**Abhd17c (Alpha/beta hydrolase domain-containing protein 17C), Rattus norvegicus**

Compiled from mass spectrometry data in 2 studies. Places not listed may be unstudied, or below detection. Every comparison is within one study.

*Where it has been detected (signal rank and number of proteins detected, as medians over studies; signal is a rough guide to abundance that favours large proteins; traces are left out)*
• INS-1E cells	rank 4500 of 10000 (1 study)

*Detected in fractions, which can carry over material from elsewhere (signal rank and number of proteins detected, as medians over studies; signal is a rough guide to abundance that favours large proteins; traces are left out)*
• INS-1E cells, membranes	rank 2700 of 9300 (1 study)

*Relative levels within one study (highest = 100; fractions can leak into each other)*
• fractions of INS-1E cells: membranes 100, whole 48, nucleus 26

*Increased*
• membrane-enriched fraction of rat L6 myoblast cell line differentiated into myotubes | 1 day of differentiation vs undifferentiated myoblasts | 1.4x (n=3)
• membrane-enriched fraction of rat L6 myoblast cell line differentiated into myotubes | 3 days of differentiation vs undifferentiated myoblasts | 1.9x (n=3)
• membrane-enriched fraction of rat L6 myoblast cell line differentiated into myotubes | 7-day myotubes vs undifferentiated myoblasts | 2.4x (n=3)

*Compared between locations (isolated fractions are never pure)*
• Rattus norvegicus INS-1E cells | membrane fraction vs total lysate | 1.7x higher (n=3)
• Rattus norvegicus INS-1E cells | nucleus vs total lysate | 1.7x lower (n=3)